# PS 16:1_16:1

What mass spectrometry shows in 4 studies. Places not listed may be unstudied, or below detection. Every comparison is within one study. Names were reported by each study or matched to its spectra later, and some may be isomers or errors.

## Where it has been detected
A549 cells (Homo sapiens): 1 study
A549 cells (Homo sapiens with Rickettsia parkeri): 1 study
liver (Mus musculus): 1 study
spleen (Myotis lucifugus): 1 study
spleen (Myotis lucifugus with Pseudogymnoascus destructans): 1 study
white adipose tissue (Myotis lucifugus): 1 study